# Rhodotorula toruloides RHTO_06850 (Iron-sulfur cluster assembly protein)

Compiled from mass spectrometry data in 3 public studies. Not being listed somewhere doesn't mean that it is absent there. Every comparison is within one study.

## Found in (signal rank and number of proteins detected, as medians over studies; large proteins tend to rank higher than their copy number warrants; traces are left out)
- cultured cells — #740 of 2800 (3 studies, 680 to 1100)

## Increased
- Rhodotorula toruloides cells grown on xylose in batch bioreactors; 168 h late stationary phase vs 48 h exponential phase: 1.7x (n=3)

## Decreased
- Rhodotorula toruloides CCT 7815 cells grown in batch bioreactors in chemically defined mineral medium; xylose vs glucose as carbon source, exponential phase: 12x (n=2)